Title: Q8R092, Protein C1orf43 homolog, Mus musculus

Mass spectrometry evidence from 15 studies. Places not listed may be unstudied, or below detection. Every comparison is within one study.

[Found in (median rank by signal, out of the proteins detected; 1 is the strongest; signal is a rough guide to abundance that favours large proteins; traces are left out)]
immortalized macrophages	rank 380 of 4900 (1 study)
cerebral cortex	rank 3400 of 6600 (1 study)
hypothalamus	rank 3800 of 6700 (2 studies, 2900 to 4700)
hippocampal neurons	rank 4300 of 8000 (1 study)
MH22a cells	rank 3900 of 6300 (1 study)
retina	rank 4500 of 7700 (1 study)
striatum	rank 5200 of 8800 (1 study)
brain	rank 5800 of 9400 (3 studies, 2800 to 6600)
visceral adipose tissue	rank 5900 of 8700 (1 study)
kidney	rank 7300 of 11000 (1 study)

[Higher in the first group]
Compound 27 Elovl1 inhibitor (7 days) vs vehicle [membrane fraction of bone marrow cells from INR leukemic mice co-cultured with bone marrow endothelial cells]: 1.6× (n=3)
zygotene vs leptotene spermatocytes [sorted male germ cells from mouse testis]: 4.2× (n=3)
early pachytene vs zygotene spermatocytes [sorted male germ cells from mouse testis]: 1.8× (n=3)

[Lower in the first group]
LPS (6 h) vs untreated [immortalized mouse macrophages (wild type)]: 4.4× (n=3)
LPS (24 h) vs untreated [immortalized mouse macrophages (wild type)]: 3.2× (n=3)
LPS (6 h) vs untreated, in MARCKS knockout cells [immortalized mouse macrophages with CRISPR MARCKS knockout]: 3.4× (n=3)
LPS (24 h) vs untreated, in MARCKS knockout cells [immortalized mouse macrophages with CRISPR MARCKS knockout]: 3.4× (n=3)
early diplotene vs late pachytene spermatocytes [sorted male germ cells from mouse testis]: 1.9× (n=3)

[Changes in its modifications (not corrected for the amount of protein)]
Y176 phosphotyrosine (Q8R092): Fgfr2 lacking exon 18 vs full-length Fgfr2 [mouse NMuMG mammary epithelial cells stably expressing the indicated construct]: 1.7× lower (n=3)